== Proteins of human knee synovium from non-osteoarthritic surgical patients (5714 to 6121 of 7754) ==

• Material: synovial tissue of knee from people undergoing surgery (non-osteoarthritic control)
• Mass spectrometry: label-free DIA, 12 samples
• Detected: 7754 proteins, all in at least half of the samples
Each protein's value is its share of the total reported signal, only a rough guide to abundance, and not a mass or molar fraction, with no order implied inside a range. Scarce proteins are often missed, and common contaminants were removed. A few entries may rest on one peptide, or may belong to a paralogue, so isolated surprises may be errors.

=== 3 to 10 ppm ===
gene	protein_name
AAMP	Angio-associated migratory cell protein
AARS2	Alanine--tRNA ligase, mitochondrial
ABCA1	Phospholipid-transporting ATPase ABCA1
ABCG1	ATP-binding cassette sub-family G member 1
ABL1	Tyrosine-protein kinase ABL1
ACAD10	Acyl-CoA dehydrogenase family member 10
ACOX3	Peroxisomal acyl-coenzyme A oxidase 3
ADAM15	Disintegrin and metalloproteinase domain-containing protein 15
ADARB1	Double-stranded RNA-specific editase 1
ADCK1	AarF domain-containing protein kinase 1
ADHFE1	Hydroxyacid-oxoacid transhydrogenase, mitochondrial
AGAP1	Arf-GAP with GTPase, ANK repeat and PH domain-containing protein 1
AGO3	Protein argonaute-3
AIG1	Androgen-induced gene 1 protein
AKAP10	A-kinase anchor protein 10, mitochondrial
ALG9	Alpha-1,2-mannosyltransferase ALG9
ANAPC5	Anaphase-promoting complex subunit 5
ANKLE2	Ankyrin repeat and LEM domain-containing protein 2
ANKRD17	Ankyrin repeat domain-containing protein 17
ANKRD28	Serine/threonine-protein phosphatase 6 regulatory ankyrin repeat subunit A
ANKS1A	Ankyrin repeat and SAM domain-containing protein 1A
ANO1	Anoctamin-1
AP4M1	AP-4 complex subunit mu-1
APBB1	Amyloid beta precursor protein binding family B member 1
ARHGAP26	Rho GTPase-activating protein 26
ARHGAP42	Rho GTPase-activating protein 42
ARHGEF11	Rho guanine nucleotide exchange factor 11
ARID1A	AT-rich interactive domain-containing protein 1A
ARID1B	AT-rich interactive domain-containing protein 1B
ARMC9	LisH domain-containing protein ARMC9
ASCC2	Activating signal cointegrator 1 complex subunit 2
ATAD1	Outer mitochondrial transmembrane helix translocase
ATP11B	Phospholipid-transporting ATPase IF
ATP1B2	Sodium/potassium-transporting ATPase subunit beta-2
ATP2C1	Calcium-transporting ATPase type 2C member 1
ATRX	Transcriptional regulator ATRX
ATXN2	Ataxin-2
BBS7	BBSome complex member BBS7
BCAS3	BCAS3 microtubule associated cell migration factor
BLOC1S5	Biogenesis of lysosome-related organelles complex 1 subunit 5
BMPR1A	Bone morphogenetic protein receptor type-1A
BORCS5	BLOC-1-related complex subunit 5
BRD3	Bromodomain-containing protein 3
BTBD2	BTB/POZ domain-containing protein 2
C19orf47	Uncharacterized protein C19orf47
C2CD2L	Phospholipid transfer protein C2CD2L
CALCOCO2	Calcium-binding and coiled-coil domain-containing protein 2
CAMKK1	Calcium/calmodulin-dependent protein kinase kinase 1
CAMKK2	Calcium/calmodulin-dependent protein kinase kinase 2
CC2D1A	Coiled-coil and C2 domain-containing protein 1A
CCDC134	Coiled-coil domain-containing protein 134
CCDC97	Coiled-coil domain-containing protein 97
CCNC	Cyclin-C
CERS4	Ceramide synthase 4
CFDP1	Craniofacial development protein 1
CHST2	Carbohydrate sulfotransferase 2
CLASP1	CLIP-associating protein 1
CLASP2	CLIP-associating protein 2
CLIC6	Chloride intracellular channel protein 6
CLMN	Calmin
CNOT2	CCR4-NOT transcription complex subunit 2
CNPY4	Protein canopy homolog 4
CPD	Carboxypeptidase D
CRLF3	Cytokine receptor-like factor 3
CRTC1	CREB-regulated transcription coactivator 1
CRYBG3	Very large A-kinase anchor protein
CUX1	Protein CASP
CYP2U1	Cytochrome P450 2U1
CYP4X1	Cytochrome P450 4X1
CYTH1	Cytohesin-1
D2HGDH	D-2-hydroxyglutarate dehydrogenase, mitochondrial
DCAF1	DDB1- and CUL4-associated factor 1
DDX39A	ATP-dependent RNA helicase DDX39A
DDX41	Probable ATP-dependent RNA helicase DDX41
DENND1A	DENN domain-containing protein 1A
DGKZ	Diacylglycerol kinase zeta
DHX38	Pre-mRNA-splicing factor ATP-dependent RNA helicase PRP16
DIP2B	Disco-interacting protein 2 homolog B
DNAJC17	DnaJ homolog subfamily C member 17
DOCK10	Dedicator of cytokinesis protein 10
DOCK4	Dedicator of cytokinesis protein 4
DOCK6	Dedicator of cytokinesis protein 6
DOP1B	Protein DOP1B
DPF2	Zinc finger protein ubi-d4
DPP8	Dipeptidyl peptidase 8
EFHD1	EF-hand domain-containing protein D1
EGLN1	Egl nine homolog 1
EHHADH	Peroxisomal bifunctional enzyme
ELOVL1	Very long chain fatty acid elongase 1
EMC8	ER membrane protein complex subunit 8
ENDOG	Endonuclease G, mitochondrial
EP400	E1A-binding protein p400
ERBIN	Erbin
EXOSC3	Exosome complex component RRP40
F5	Coagulation factor V
FAHD2A	Oxaloacetate tautomerase FAHD2A, mitochondrial
FAM174A	Membrane protein FAM174A
FAM20B	Glycosaminoglycan xylosylkinase
FARP2	FERM, ARHGEF and pleckstrin domain-containing protein 2
FARS2	Phenylalanine--tRNA ligase, mitochondrial
FAT1	Protocadherin Fat 1
FBXL18	F-box/LRR-repeat protein 18
FBXL8	F-box/LRR-repeat protein 8
FBXW9	F-box/WD repeat-containing protein 9
FEZ2	Fasciculation and elongation protein zeta-2
FHIP2A	FHF complex subunit HOOK interacting protein 2A
FNBP1L	Formin-binding protein 1-like
FPGT	Fucose-1-phosphate guanylyltransferase
FRY	Protein furry homolog
FTSJ3	pre-rRNA 2'-O-ribose RNA methyltransferase FTSJ3
GAL3ST4	Galactose-3-O-sulfotransferase 4
GCC2	GRIP and coiled-coil domain-containing protein 2
GDPD1	Lysophospholipase D GDPD1
GEMIN4	Gem-associated protein 4
GGT7	Glutathione hydrolase 7
GNAZ	Guanine nucleotide-binding protein G(z) subunit alpha
GPALPP1	GPALPP motifs-containing protein 1
GPCPD1	Glycerophosphocholine phosphodiesterase GPCPD1
GPR180	Integral membrane protein GPR180
GPSM1	G-protein-signaling modulator 1
GTF3C3	General transcription factor 3C polypeptide 3
GTPBP6	Putative GTP-binding protein 6
GUCY1A1	Guanylate cyclase soluble subunit alpha-1
HEATR3	HEAT repeat-containing protein 3
HERC2	E3 ubiquitin-protein ligase HERC2
HIP1R	Huntingtin-interacting protein 1-related protein
HMCN2	Hemicentin-2
HSD11B2	11-beta-hydroxysteroid dehydrogenase type 2
IFT46	Intraflagellar transport protein 46 homolog
IFT57	Intraflagellar transport protein 57 homolog
IGHV3-53	Immunoglobulin heavy variable 3-53
IGKV1D-43	Immunoglobulin kappa variable 1D-43
IGSF6	Immunoglobulin superfamily member 6
IMP3	U3 small nucleolar ribonucleoprotein protein IMP3
IMPA2	Inositol monophosphatase 2
INPPL1	Phosphatidylinositol 3,4,5-trisphosphate 5-phosphatase 2
INTS13	Integrator complex subunit 13
IRAK4	Interleukin-1 receptor-associated kinase 4
IRS1	Insulin receptor substrate 1
ITGA10	Integrin alpha-10
ITGA9	Integrin alpha-9
KANK3	KN motif and ankyrin repeat domain-containing protein 3
KDM1A	Lysine-specific histone demethylase 1A
KIAA1671	Uncharacterized protein KIAA1671
KLHL9	Kelch-like protein 9
LARP4B	La-related protein 4B
LIG4	DNA ligase 4
LRRC8E	Volume-regulated anion channel subunit LRRC8E
LRSAM1	E3 ubiquitin-protein ligase LRSAM1
LSG1	Large subunit GTPase 1 homolog
LY75	Lymphocyte antigen 75
LYRM7	Complex III assembly factor LYRM7
LZTR1	Leucine-zipper-like transcriptional regulator 1
MAD2L1BP	MAD2L1-binding protein
MALT1	Mucosa-associated lymphoid tissue lymphoma translocation protein 1
MAN1B1	Endoplasmic reticulum mannosyl-oligosaccharide 1,2-alpha-mannosidase
MAP2	Microtubule-associated protein 2
MAP3K4	Mitogen-activated protein kinase kinase kinase 4
MAPK13	Mitogen-activated protein kinase 13
MCM2	DNA replication licensing factor MCM2
MCM5	DNA replication licensing factor MCM5
MCM6	DNA replication licensing factor MCM6
MCMBP	Mini-chromosome maintenance complex-binding protein
MEN1	Menin
MEPCE	7SK snRNA methylphosphate capping enzyme
MGAT2	Alpha-1,6-mannosyl-glycoprotein 2-beta-N-acetylglucosaminyltransferase
MICALL2	MICAL-like protein 2
MIS12	Protein MIS12 homolog
MLKL	Mixed lineage kinase domain-like protein
MLLT1	Protein ENL
MPDZ	Multiple PDZ domain protein
MPEG1	Macrophage-expressed gene 1 protein
MPHOSPH10	U3 small nucleolar ribonucleoprotein protein MPP10
MRGBP	MRG/MORF4L-binding protein
MROH1	Maestro heat-like repeat-containing protein family member 1
MRPL18	Large ribosomal subunit protein uL18m
MRPL50	Large ribosomal subunit protein mL50
MRPL55	Large ribosomal subunit protein mL55
MRPS5	Small ribosomal subunit protein uS5m
MSH3	DNA mismatch repair protein Msh3
MSRB3	Methionine-R-sulfoxide reductase B3
MTFR1L	Mitochondrial fission regulator 1-like
MTIF3	Translation initiation factor IF-3, mitochondrial
MTMR12	Myotubularin-related protein 12
MUSTN1	Musculoskeletal embryonic nuclear protein 1
MVK	Mevalonate kinase
NAAA	N-acylethanolamine-hydrolyzing acid amidase
NADK	NAD kinase
NAPEPLD	N-acyl-phosphatidylethanolamine-hydrolyzing phospholipase D
NBEAL1	Neurobeachin-like protein 1
NCBP2AS2	Protein NCBP2AS2
NCOR1	Nuclear receptor corepressor 1
NDE1	Nuclear distribution protein nudE homolog 1
NELFE	Negative elongation factor E
NEO1	Neogenin
NFYC	Nuclear transcription factor Y subunit gamma
NLE1	Notchless protein homolog 1
NOL7	U3 small nucleolar RNA-associated protein NOL7
NOMO3/NOMO2	BOS complex subunit NOMO3
NOP14	Nucleolar protein 14
NOP9	Nucleolar protein 9
NR2C2AP	Nuclear receptor 2C2-associated protein
NR2F2	COUP transcription factor 2
NRBP2	Nuclear receptor-binding protein 2
NSMCE3	Non-structural maintenance of chromosomes element 3 homolog
NT5DC3	5'-nucleotidase domain-containing protein 3
NUDCD3	NudC domain-containing protein 3
NUDT12	NAD-capped RNA hydrolase NUDT12
NUDT14	Uridine diphosphate glucose pyrophosphatase NUDT14
NUDT15	Nucleotide triphosphate diphosphatase NUDT15
NUP35	Nucleoporin NUP35
NUP43	Nucleoporin Nup43
OCRL	Inositol polyphosphate 5-phosphatase OCRL
OGFRL1	Opioid growth factor receptor-like protein 1
OSBPL10	Oxysterol-binding protein-related protein 10
OSBPL5	Oxysterol-binding protein-related protein 5
OSGEPL1	tRNA N6-adenosine threonylcarbamoyltransferase, mitochondrial
OTUD4	OTU domain-containing protein 4
OTUD7B	OTU domain-containing protein 7B
PAFAH2	Platelet-activating factor acetylhydrolase 2, cytoplasmic
PAN2	PAN2-PAN3 deadenylation complex catalytic subunit PAN2
PAPLN	Papilin
PARL	Presenilin-associated rhomboid-like protein, mitochondrial
PAWR	PRKC apoptosis WT1 regulator protein
PDCD11	Protein RRP5 homolog
PDE1A	Dual specificity calcium/calmodulin-dependent 3',5'-cyclic nucleotide phosphodiesterase 1A
PDS5A	Sister chromatid cohesion protein PDS5 homolog A
PDXP	Chronophin
PHC3	Polyhomeotic-like protein 3
PHF3	PHD finger protein 3
PHKG1	Phosphorylase b kinase gamma catalytic chain, skeletal muscle/heart isoform
PIEZO1	Piezo-type mechanosensitive ion channel component 1
PIK3AP1	Phosphoinositide 3-kinase adapter protein 1
PIK3C2A	Phosphatidylinositol 4-phosphate 3-kinase C2 domain-containing subunit alpha
PISD	Phosphatidylserine decarboxylase proenzyme, mitochondrial
PITPNC1	Cytoplasmic phosphatidylinositol transfer protein 1
PLCG1	1-phosphatidylinositol 4,5-bisphosphate phosphodiesterase gamma-1
PLCL1	Inactive phospholipase C-like protein 1
PLCL2	Inactive phospholipase C-like protein 2
PLEKHO1	Pleckstrin homology domain-containing family O member 1
PLS1	Plastin-1
PNKP	Bifunctional polynucleotide phosphatase/kinase
POLD2	DNA polymerase delta subunit 2
POLDIP3	Polymerase delta-interacting protein 3
POLR3D	DNA-directed RNA polymerase III subunit RPC4
POM121C	Nuclear envelope pore membrane protein POM 121C
POMGNT2	Protein O-linked-mannose beta-1,4-N-acetylglucosaminyltransferase 2
PORCN	Protein-serine O-palmitoleoyltransferase porcupine
POU2F1	POU domain, class 2, transcription factor 1
PPAT	Amidophosphoribosyltransferase
PPFIA1	Liprin-alpha-1
PPIP5K2	Inositol hexakisphosphate and diphosphoinositol-pentakisphosphate kinase 2
PPP1R14B	Protein phosphatase 1 regulatory subunit 14B
PPP1R2	Protein phosphatase inhibitor 2
PPP2R2D	Serine/threonine-protein phosphatase 2A 55 kDa regulatory subunit B delta isoform
PRKAB2	5'-AMP-activated protein kinase subunit beta-2
PRKAG2	5'-AMP-activated protein kinase subunit gamma-2
PRKCB	Protein kinase C beta type
PRMT3	Protein arginine N-methyltransferase 3
PRORP	Mitochondrial ribonuclease P catalytic subunit
PRRC2C	Protein PRRC2C
PRTN3	Myeloblastin
PSAT1	Phosphoserine aminotransferase
PSMG4	Proteasome assembly chaperone 4
PTK7	Inactive tyrosine-protein kinase 7
PUS7	Pseudouridylate synthase 7 homolog
PWP2	Periodic tryptophan protein 2 homolog
RADIL	Ras-associating and dilute domain-containing protein
RALGAPA1	Ral GTPase-activating protein subunit alpha-1
RALGAPA2	Ral GTPase-activating protein subunit alpha-2
RAPGEF2	Rap guanine nucleotide exchange factor 2
RAPGEF3	Rap guanine nucleotide exchange factor 3
RASGRP2	RAS guanyl-releasing protein 2
RBBP6	E3 ubiquitin-protein ligase RBBP6
RBM19	Probable RNA-binding protein 19
RBM47	RNA-binding protein 47
RBM6	RNA-binding protein 6
RCBTB1	RCC1 and BTB domain-containing protein 1
REL	Proto-oncogene c-Rel
RELCH	RAB11-binding protein RELCH
RFC1	Replication factor C subunit 1
RGL2	Ral guanine nucleotide dissociation stimulator-like 2
RGS14	Regulator of G-protein signaling 14
RIDA	2-iminobutanoate/2-iminopropanoate deaminase
RNASEH2B	Ribonuclease H2 subunit B
RNASEL	2-5A-dependent ribonuclease
RNF20	E3 ubiquitin-protein ligase BRE1A
RNF40	E3 ubiquitin-protein ligase BRE1B
ROBO1	Roundabout homolog 1
RPE	Ribulose-phosphate 3-epimerase
RPRD1A	Regulation of nuclear pre-mRNA domain-containing protein 1A
RRM1	Ribonucleoside-diphosphate reductase large subunit
RRP1B	Ribosomal RNA processing protein 1 homolog B
RUFY2	RUN and FYVE domain-containing protein 2
S1PR1	Sphingosine 1-phosphate receptor 1
SASH1	SAM and SH3 domain-containing protein 1
SASH3	SAM and SH3 domain-containing protein 3
SCAF11	Protein SCAF11
SCLY	Selenocysteine lyase
SEMA3E	Semaphorin-3E
SEPSECS	O-phosphoseryl-tRNA(Sec) selenium transferase
SEPTIN1	Septin-1
SERAC1	Protein SERAC1
SETD1A	Histone-lysine N-methyltransferase SETD1A
SF3B4	Splicing factor 3B subunit 4
SH3TC1	SH3 domain and tetratricopeptide repeat-containing protein 1
SHC1	SHC-transforming protein 1
SHKBP1	SH3KBP1-binding protein 1
SIGLEC7	Sialic acid-binding Ig-like lectin 7
SIPA1L1	Signal-induced proliferation-associated 1-like protein 1
SLC17A5	Sialin
SLC25A30	Kidney mitochondrial carrier protein 1
SLC35A1	CMP-sialic acid transporter
SLC49A4	Solute carrier family 49 member 4
SLC4A1AP	Kanadaptin
SLC4A2	Anion exchange protein 2
SLC9A6	Sodium/hydrogen exchanger 6
SLIT3	Slit homolog 3 protein
SMARCA1	SWI/SNF-related matrix-associated actin-dependent regulator of chromatin subfamily A member 1
SMC4	Structural maintenance of chromosomes protein 4
SMG9	Nonsense-mediated mRNA decay factor SMG9
SMYD2	N-lysine methyltransferase SMYD2
SNX15	Sorting nexin-15
SOWAHC	Ankyrin repeat domain-containing protein SOWAHC
SOX5	Transcription factor SOX-5
SPIN1	Spindlin-1
SQLE	Squalene monooxygenase
SRR	Serine racemase
STEAP1	STEAP1 protein
STRIP1	Striatin-interacting protein 1
STX16	Syntaxin-16
SV2B	Synaptic vesicle glycoprotein 2B
SYP	Synaptophysin
TANGO2	Transport and Golgi organization protein 2 homolog
TBC1D10B	TBC1 domain family member 10B
TBCK	TBC domain-containing protein kinase-like protein
TCAF1	TRPM8 channel-associated factor 1
TCF7	Transcription factor 7
TEC	Tyrosine-protein kinase Tec
TERF2	Telomeric repeat-binding factor 2
THAP11	THAP domain-containing protein 11
THNSL1	Threonine synthase-like 1
TIMM29	Mitochondrial import inner membrane translocase subunit Tim29
TJAP1	Tight junction-associated protein 1
TMCC1	Transmembrane and coiled-coil domains protein 1
TMCO4	Transmembrane and coiled-coil domain-containing protein 4
TMEM127	Transmembrane protein 127
TMEM143	Transmembrane protein 143
TMEM164	Transmembrane protein 164
TMEM181	Transmembrane protein 181
TMEM219	Insulin-like growth factor-binding protein 3 receptor
TMEM222	Transmembrane protein 222
TMEM260	Protein O-mannosyl-transferase TMEM260
TMEM94	Transmembrane protein 94
TOMM34	Mitochondrial import receptor subunit TOM34
TOP3B	DNA topoisomerase 3-beta-1
TOR3A	Torsin-3A
TRABD	TraB domain-containing protein
TRAF6	TNF receptor-associated factor 6
TRAFD1	TRAF-type zinc finger domain-containing protein 1
TRAM1L1	Translocating chain-associated membrane protein 1-like 1
TRIM14	Tripartite motif-containing protein 14
TRIM3	Tripartite motif-containing protein 3
TRIM33	E3 ubiquitin-protein ligase TRIM33
TRIM4	E3 ubiquitin-protein ligase TRIM4
TRMT1	tRNA (guanine(26)-N(2))-dimethyltransferase
TSC2	Tuberin
TTC19	Tetratricopeptide repeat protein 19, mitochondrial
TTC21B	Tetratricopeptide repeat protein 21B
TTC39C	Tetratricopeptide repeat protein 39C
TTC5	Tetratricopeptide repeat protein 5
TTC7A	Tetratricopeptide repeat protein 7A
TYROBP	TYRO protein tyrosine kinase-binding protein
UBAC2	Ubiquitin-associated domain-containing protein 2
UBAP1	Ubiquitin-associated protein 1
UBAP2L	Ubiquitin-associated protein 2-like
UBQLN4	Ubiquilin-4
UBR3	E3 ubiquitin-protein ligase UBR3
ULK3	Serine/threonine-protein kinase ULK3
URB2	Unhealthy ribosome biogenesis protein 2 homolog
USP13	Ubiquitin carboxyl-terminal hydrolase 13
UTP11	Probable U3 small nucleolar RNA-associated protein 11
UTP3	Something about silencing protein 10
VAV2	Guanine nucleotide exchange factor VAV2
VAV3	Guanine nucleotide exchange factor VAV3
VEZF1	Vascular endothelial zinc finger 1
VPS39	Vam6/Vps39-like protein
VSIR	V-type immunoglobulin domain-containing suppressor of T-cell activation
WDR19	WD repeat-containing protein 19
WDR20	WD repeat-containing protein 20
WDR33	pre-mRNA 3' end processing protein WDR33
WDR45	WD repeat domain phosphoinositide-interacting protein 4
WDR70	WD repeat-containing protein 70
WDR81	WD repeat-containing protein 81
WIPI1	WD repeat domain phosphoinositide-interacting protein 1
XRN1	5'-3' exoribonuclease 1
XXYLT1	Xyloside xylosyltransferase 1
YEATS4	YEATS domain-containing protein 4
ZBED1	E3 SUMO-protein ligase ZBED1
ZBTB20	Zinc finger and BTB domain-containing protein 20
ZC3H18	Zinc finger CCCH domain-containing protein 18
ZC3HAV1L	Zinc finger CCCH-type antiviral protein 1-like
ZC3HC1	Zinc finger C3HC-type protein 1
ZCCHC3	Zinc finger CCHC domain-containing protein 3
ZDHHC3	Palmitoyltransferase ZDHHC3
ZFYVE1	Zinc finger FYVE domain-containing protein 1
ZFYVE19	Abscission/NoCut checkpoint regulator
ZNF768	Zinc finger protein 768